Title: FEN1, Flap endonuclease 1 in Homo sapiens (entries 1 to 272 of 1090)

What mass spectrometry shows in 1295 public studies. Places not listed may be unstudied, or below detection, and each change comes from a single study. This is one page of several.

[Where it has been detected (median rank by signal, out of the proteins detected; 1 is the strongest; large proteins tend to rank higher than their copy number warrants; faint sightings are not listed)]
D283 Med cells	no. 120 of 9600 (1 study)
SK-MEL-147 cells	no. 190 of 8000 (1 study)
WM989-A6-G3 cells	no. 37 of 280 (1 study)
OMM2.5 cells	no. 130 of 3400 (1 study)
KG-1a cells	no. 180 of 6000 (1 study)
Merkel cell carcinoma xenograft tumor (Homo sapiens with Mus musculus)	no. 240 of 11000 (1 study)
SK-MEL-239 cells	no. 160 of 4700 (1 study)
MNT-1 cells	no. 180 of 5800 (2 studies, 130 to 230)
COR-L24 cells	no. 240 of 8500 (1 study)
mammary epithelial and breast cancer cell lines	no. 200 of 4300 (1 study)
ML-2 cells	no. 250 of 5800 (1 study)
prostate cancer organoids	no. 280 of 7100 (1 study)
HD-MB03 cells	no. 230 of 4300 (2 studies, 190 to 260)
QBI-293 cells	no. 290 of 7000 (1 study)
diffuse intrinsic pontine glioma cells	no. 180 of 2600 (1 study)
JeKo-1 cells	no. 260 of 5500 (1 study)
MAST109 cells	no. 340 of 8700 (1 study)
CD8+ CAR-T cells	no. 290 of 6400 (1 study)
OPM-2 cells	no. 340 of 8100 (1 study)
IGROV1 cells	no. 280 of 5200 (1 study)
ERα-CALUX cells	no. 270 of 4700 (1 study)
KCNR cells	no. 370 of 8700 (1 study)
NCI-H660 cells	no. 400 of 9500 (1 study)
BLM cells	no. 360 of 7700 (1 study)
LX-2 cells	no. 350 of 7300 (2 studies, 320 to 380)
RPMI-8226 cells	no. 290 of 4900 (3 studies, 250 to 370)
Huh-7 Lunet cells	no. 220 of 2700 (1 study)
Mast97 cells	no. 400 of 8700 (1 study)
MKL-1 cells (Homo sapiens with Merkel cell polyomavirus)	no. 280 of 3900 (1 study)
neural stem cells	no. 400 of 8400 (2 studies, 360 to 450)
1321N1 cells	no. 460 of 11000 (1 study)
SK-MEL-2 cells	no. 360 of 6600 (1 study)
VL-17A cells	no. 350 of 6100 (1 study)
Huh7 cells (Homo sapiens with MERS coronavirus)	no. 370 of 6900 (1 study)
LP-1 cells	no. 410 of 8100 (1 study)
NIH:OVCAR-3 cells	no. 320 of 4900 (1 study)
pluripotent stem cells	no. 340 of 5600 (1 study)
SD-1 cells	no. 350 of 5700 (1 study)
GSC456 glioblastoma stem cells	no. 390 of 7000 (1 study)
PNT1A cells	no. 340 of 5300 (1 study)
LM3 cells	no. 350 of 5300 (1 study)
DU145 cells	no. 380 of 6200 (2 studies, 370 to 400)
22Rv1 cells	no. 340 of 5100 (9 studies, middle half 280 to 510)
MOLM-13 cells	no. 340 of 4800 (4 studies, 190 to 520)
Huh7 cells	no. 400 of 6500 (14 studies, middle half 330 to 620)
pelvis bone marrow	no. 370 of 5500 (1 study)
giant cell tumor of bone cells	no. 420 of 7000 (1 study)
Ramos cells	no. 340 of 4500 (5 studies, 220 to 560)
vertebra bone marrow	no. 380 of 5400 (1 study)
KMS-34 cells	no. 350 of 4700 (1 study)
NB1 cells	no. 470 of 8300 (2 studies, 300 to 640)
HT-29 cells	no. 430 of 7100 (6 studies, 300 to 750)
SeAx cells	no. 300 of 3500 (1 study)
Jurkat cells	no. 390 of 5600 (19 studies, middle half 270 to 500)
MOLT-4 cells	no. 390 of 5600 (2 studies, 370 to 400)
CD34+ hematopoietic stem/progenitor cells	no. 430 of 7000 (1 study)
HFE145 cells	no. 250 of 2400 (1 study)
SH-SY5Y cells	no. 440 of 7100 (16 studies, middle half 380 to 560)
HEK293A cells	no. 350 of 4400 (1 study)
C-28/I2 cells	no. 330 of 3800 (1 study)
HFE cells	no. 220 of 1700 (1 study)
NB4 cells	no. 370 of 4900 (2 studies, 320 to 420)
293T cells (Homo sapiens with Severe acute respiratory syndrome coronavirus 2)	no. 470 of 7600 (1 study)
SW480 cells	no. 440 of 6500 (9 studies, middle half 330 to 470)
MelJuSo cells	no. 390 of 5000 (2 studies)
SKM-1 cells	no. 420 of 6000 (1 study)
KG-1 cells	no. 430 of 6000 (1 study)
SU.86.86 cells	no. 490 of 7900 (1 study)
HEK293T cells (Homo sapiens with Severe acute respiratory syndrome coronavirus 2)	no. 400 of 5200 (1 study)
143B cells	no. 370 of 4500 (1 study)
KYSE-270 cells	no. 510 of 8300 (1 study)
SET-2 cells	no. 440 of 5900 (1 study)
WaGa cells (Homo sapiens with Merkel cell polyomavirus)	no. 370 of 4200 (1 study)
TT cells	no. 510 of 8100 (1 study)
OCI-AML2 cells	no. 410 of 5200 (2 studies, 380 to 450)
cultured cancer cells	no. 520 of 8300 (1 study)
ALL-SIL cells	no. 330 of 3300 (1 study)
SW480 and SW620 cells	no. 350 of 3700 (1 study)
OCI-AML5 cells	no. 440 of 5900 (1 study)
PLB-985 cells	no. 440 of 5900 (1 study)
MDA-MB-231-LM2 cells	no. 430 of 5600 (1 study)
SW620 cells	no. 410 of 5000 (6 studies, 300 to 510)
THP-1 cells (Homo sapiens with Semliki Forest virus)	no. 410 of 4900 (1 study)
HPB-ALL cells	no. 330 of 3200 (1 study)
LPS141 cells	no. 480 of 6600 (1 study)
T24 cells	no. 390 of 4400 (4 studies, 280 to 700)
OCI cells	no. 320 of 2900 (1 study)
LNCaP-abl cells	no. 260 of 1900 (1 study)
skin-derived mast cells	no. 380 of 4100 (1 study)
ES-2 cells	no. 410 of 4800 (1 study)
A549-hACE2 cells (Homo sapiens with Severe acute respiratory syndrome coronavirus 2)	no. 490 of 6700 (1 study)
mobilized peripheral blood CD34+ cells	no. 540 of 8300 (1 study)
PeTa cells	no. 360 of 3700 (1 study)
stem cell-derived islets	no. 410 of 4700 (1 study)
MD55A3 cells	no. 530 of 7700 (1 study)
BT-474 cells	no. 460 of 5800 (4 studies, 420 to 1100)
RS4;11 cells	no. 460 of 5800 (1 study)
LS180 cells	no. 630 of 11000 (1 study)
SCC61 cells	no. 350 of 3300 (1 study)
AML blasts	no. 470 of 5800 (2 studies, 88 to 840)
H460 cells	no. 420 of 4800 (2 studies, 340 to 500)
MV4-11 cells	no. 490 of 6300 (6 studies, 380 to 800)
K562 cells	no. 470 of 5900 (24 studies, middle half 350 to 670)
A549-hACE2 cells	no. 510 of 6700 (1 study)
A2780 cells	no. 490 of 6100 (4 studies, 400 to 870)
trophectoderm-like cells	no. 580 of 8600 (1 study)
naive pluripotent stem cells	no. 410 of 4300 (1 study)
WM-266-4 cells	no. 310 of 2500 (1 study)
LUHMES cells	no. 430 of 4700 (2 studies, 330 to 530)
EOL-1 cells	no. 480 of 5900 (1 study)
HCT116 cells	no. 450 of 5100 (34 studies, middle half 400 to 620)
KARPAS-45 cells	no. 370 of 3400 (1 study)
ventricular zone	no. 320 of 2600 (1 study)
glioblastoma cells	no. 510 of 6400 (5 studies, 350 to 2300)
HT-1080 cells	no. 450 of 5000 (5 studies, 340 to 560)
HSB-2 cells	no. 370 of 3300 (1 study)
U2OS cells	no. 440 of 4800 (20 studies, middle half 330 to 600)
IMR-32 cells	no. 360 of 3200 (1 study)
telencephalic organoids	no. 490 of 5900 (1 study)
AC16 cells	no. 520 of 6500 (2 studies, 510 to 520)
CCRF-CEM cells	no. 390 of 3600 (1 study)
CaOV3 cells	no. 460 of 5000 (1 study)
Ishikawa cells	no. 470 of 5400 (2 studies, 330 to 610)
lymphoma cell lines	no. 620 of 9100 (1 study)
Caco-2 cells (Homo sapiens with Severe acute respiratory syndrome coronavirus 2)	no. 460 of 5100 (4 studies, 310 to 660)
OECM-1 cells	no. 530 of 6700 (1 study)
PL-21 cells	no. 490 of 5700 (1 study)
PEER cells	no. 380 of 3400 (1 study)
SKOV3-IP1 cells	no. 520 of 6300 (1 study)
DAOY cells	no. 500 of 5900 (2 studies, 480 to 530)
SIG-M5 cells	no. 500 of 5800 (1 study)
H292 cells	no. 270 of 1700 (1 study)
GAMG cells	no. 560 of 7000 (2 studies, 540 to 580)
MOLT-16 cells	no. 390 of 3400 (1 study)
hESC-derived organoids	no. 570 of 7200 (1 study)
A375 cells	no. 510 of 5600 (16 studies, middle half 360 to 620)
MM.1S cells	no. 510 of 5600 (8 studies, middle half 400 to 620)
HEL cells	no. 510 of 5500 (1 study)
HEK293 cells	no. 510 of 5400 (53 studies, middle half 440 to 660)
leukemic stem/progenitor cells	no. 610 of 7800 (1 study)
293T cells	no. 510 of 5400 (2 studies, 500 to 510)
SQ20B cells	no. 390 of 3200 (1 study)
glioma stem cells	no. 580 of 7000 (3 studies, 420 to 620)
prostate cancer cells	no. 640 of 8400 (2 studies, 370 to 910)
SEM cells	no. 640 of 8100 (1 study)
stem cell-derived cerebral organoids	no. 530 of 5600 (1 study)
SK-N-BE(2) cells (Homo sapiens with Human alphaherpesvirus 3)	no. 530 of 5600 (1 study)
iPSC-derived cardiac cells	no. 590 of 6800 (1 study)
LS1034 cells	no. 630 of 7900 (1 study)
Huh7 cells (Homo sapiens with SARS coronavirus)	no. 570 of 6500 (1 study)
hematopoietic stem cells	no. 420 of 3500 (1 study)
LOUCY cells	no. 430 of 3600 (1 study)
NALM-6 cells	no. 650 of 8100 (1 study)
SW48 cells	no. 420 of 3400 (1 study)
AMO-1 cells	no. 450 of 3900 (2 studies, 230 to 670)
LN-229 cells	no. 320 of 2000 (2 studies, 160 to 480)
Mono-Mac-6 cells	no. 560 of 6000 (1 study)
A549-ACE2 cells	no. 550 of 5700 (3 studies, 480 to 810)
EBC-1 cells	no. 510 of 5000 (2 studies, 370 to 660)
Calu-3 cells (Homo sapiens with Severe acute respiratory syndrome coronavirus 2)	no. 630 of 7400 (4 studies, 480 to 1200)
92-1 cells	no. 400 of 2900 (1 study)
RKO cells	no. 540 of 5200 (9 studies, middle half 400 to 800)
HEK293T cells	no. 510 of 4700 (50 studies, middle half 420 to 630)
NCI-H292 cells	no. 330 of 2000 (1 study)
T-REx-293 cells	no. 630 of 7100 (2 studies, 590 to 670)
A549-ACE2 cells (Homo sapiens with Severe acute respiratory syndrome-related coronavirus)	no. 560 of 5700 (1 study)
HUVEC-CS cells	no. 580 of 5900 (1 study)
Ewing sarcoma cells	no. 640 of 7300 (1 study)
H4 cells	no. 540 of 5100 (1 study)
prostate tumor orthograft (Homo sapiens with Mus musculus)	no. 410 of 3000 (1 study)
cancer cell lines	no. 630 of 6900 (2 studies, 620 to 630)
SK-N-BE(2) cells	no. 610 of 6600 (2 studies, 560 to 660)
Huh7 cells (Homo sapiens with Severe acute respiratory syndrome coronavirus 2)	no. 580 of 5900 (2 studies, 510 to 640)
MM6 cells	no. 580 of 5900 (1 study)
bladder cancer cell lines	no. 530 of 4900 (1 study)
hCMEC/D3 cells	no. 570 of 5500 (2 studies, 390 to 740)
NT2 cells	no. 600 of 6100 (2 studies, 460 to 740)
AC16 cells (Homo sapiens with Severe acute respiratory syndrome coronavirus 2)	no. 510 of 4400 (1 study)
iPSC-derived podocytes	no. 450 of 3400 (1 study)
HAP1 cells	no. 640 of 7000 (12 studies, middle half 430 to 750)
A1847 cells	no. 510 of 4400 (1 study)
RC-K8 cells	no. 690 of 7800 (1 study)
NUGC cells	no. 370 of 2200 (1 study)
WM239A cells	no. 660 of 7200 (1 study)
T47D cells	no. 510 of 4300 (8 studies, middle half 430 to 600)
T-ALL cells	no. 540 of 4800 (2 studies, 210 to 870)
OCI-AML3 cells	no. 510 of 4300 (3 studies, 420 to 530)
HEK293 Flp-In cells	no. 720 of 8400 (1 study)
N/TERT keratinocytes	no. 540 of 4700 (1 study)
activated CD4+ T cells	no. 460 of 3400 (1 study)
SW1463 cells	no. 730 of 8600 (1 study)
HaCaT cells (Homo sapiens with Human alphaherpesvirus 1)	no. 600 of 5800 (1 study)
NCI-H929 cells	no. 730 of 8500 (1 study)
A549-ACE2 cells (Homo sapiens with Severe acute respiratory syndrome coronavirus 2)	no. 600 of 5700 (3 studies, 490 to 840)
osteosarcoma cells	no. 670 of 7100 (1 study)
HPNE cells	no. 560 of 4900 (1 study)
CD34+ bone marrow cells	no. 510 of 4100 (1 study)
HEL92.1.7 cells	no. 610 of 5800 (1 study)
mammary xenograft tumor (Homo sapiens with Mus musculus)	no. 720 of 8100 (1 study)
CHME3 cells	no. 490 of 3800 (1 study)
KM12 cells	no. 600 of 5500 (2 studies, 560 to 640)
SNU-C5 cells (Homo sapiens with Escherichia coli)	no. 770 of 9100 (1 study)
imBMEP-A cells	no. 480 of 3500 (1 study)
A549 cells (Homo sapiens with Severe acute respiratory syndrome coronavirus 2)	no. 510 of 4100 (4 studies, 390 to 900)
HL-60 cells	no. 550 of 4600 (6 studies, 290 to 1100)
KURAMOCHI cells	no. 580 of 5100 (1 study)
RCC4 cells	no. 650 of 6300 (1 study)
HCCLM3 cells	no. 620 of 5800 (1 study)
iPSC-derived astrocytes (Homo sapiens with JC polyomavirus)	no. 710 of 7600 (1 study)
A431 cells	no. 640 of 6200 (4 studies, 480 to 680)
A431/CCKBR cells	no. 490 of 3500 (1 study)
Calu-3 cells	no. 710 of 7400 (2 studies, 700 to 720)
Flp-In 293 cells	no. 720 of 7700 (1 study)
OCI-Ly1 cells	no. 730 of 7900 (1 study)
WPMY-1 cells	no. 460 of 3100 (1 study)
medulloblastoma	no. 720 of 7700 (2 studies, 700 to 750)
iPSC-derived midbrain progenitor cells	no. 680 of 6700 (1 study)
PC-3 cells	no. 660 of 6400 (9 studies, middle half 600 to 800)
Huh7 xenograft tumor (Homo sapiens with Mus musculus)	no. 550 of 4400 (1 study)
P12-ICHIKAWA cells	no. 480 of 3300 (1 study)
MDA-MB-231 cells	no. 540 of 4100 (40 studies, middle half 460 to 720)
CD4+ CAR-T cells	no. 600 of 5100 (1 study)
LNCaP AI cells	no. 690 of 6700 (1 study)
EGI-1 cells	no. 640 of 5800 (1 study)
A549 cells (Homo sapiens with Influenza A virus)	no. 710 of 7100 (4 studies, 590 to 1100)
OMM2.3 cells	no. 490 of 3300 (1 study)
NT2-D1 cells	no. 590 of 4800 (1 study)
K029A cells	no. 700 of 6600 (1 study)
frontal lobe	no. 470 of 3000 (1 study)
medulloblastoma tumor	no. 780 of 8300 (1 study)
MEL202 R625G-DEG cells	no. 770 of 7900 (1 study)
SK-OV-3 cells	no. 540 of 3900 (5 studies, 460 to 790)
HLE-B3 cells	no. 590 of 4600 (1 study)
MCF7 cells	no. 560 of 4100 (38 studies, middle half 450 to 710)
U251 cells	no. 640 of 5400 (3 studies, 500 to 940)
Panc 10.05 cells	no. 640 of 5500 (1 study)
KBM-7 cells	no. 760 of 7500 (1 study)
Flp-In T-REx 293 cells	no. 800 of 8300 (1 study)
THP-1 cells	no. 590 of 4400 (19 studies, middle half 430 to 660)
SiHa cells (Homo sapiens with Human papillomavirus type 16)	no. 550 of 3900 (1 study)
HMC3 cells	no. 790 of 8100 (2 studies, 640 to 940)
1BR3-hTERT cells	no. 760 of 7400 (1 study)
A673 cells	no. 680 of 5900 (2 studies, 420 to 940)
A549 cells	no. 700 of 6200 (32 studies, middle half 530 to 880)
enteroids	no. 710 of 6300 (1 study)
SaOS-2 cells	no. 750 of 7000 (1 study)
JJN-3 cells	no. 830 of 8400 (1 study)
thymus	no. 500 of 3100 (1 study)
vertebra	no. 680 of 5700 (1 study)
BT-549 cells	no. 690 of 5900 (4 studies, 390 to 1100)
NCI-H1975 cells	no. 670 of 5500 (2 studies, 450 to 890)
embryoid bodies	no. 770 of 7200 (1 study)
Huh1 cells	no. 700 of 5900 (2 studies, 520 to 880)
Burkitt lymphoma tumor	no. 630 of 4900 (1 study)
OVCAR-3 cells	no. 780 of 7300 (3 studies, 500 to 1400)
DLD-1 cells	no. 560 of 3800 (9 studies, middle half 380 to 640)
BeWo b30 cells	no. 580 of 4000 (1 study)
H1944 cells	no. 470 of 2700 (1 study)
H441 cells	no. 800 of 7600 (3 studies, 450 to 830)
U937 cells	no. 670 of 5400 (6 studies, 540 to 900)
neural progenitor cells	no. 580 of 4000 (6 studies, 220 to 960)
MDA-MB-468 cells	no. 690 of 5600 (5 studies, 410 to 830)
HBEC3-KT cells	no. 630 of 4600 (1 study)
451Lu cells	no. 580 of 4000 (1 study)
neuroepithelial stem cells	no. 530 of 3200 (1 study)
OVSAHO cells	no. 660 of 5000 (1 study)
SCC-25 cells	no. 530 of 3300 (1 study)
Kasumi-1 cells	no. 630 of 4500 (3 studies, 380 to 650)
Ewing sarcoma xenograft tumors (Homo sapiens with Mus musculus)	no. 700 of 5600 (1 study)
ME-1 cells	no. 710 of 5800 (1 study)
A375R cells	no. 700 of 5600 (1 study)
SCC13 cells	no. 620 of 4400 (1 study)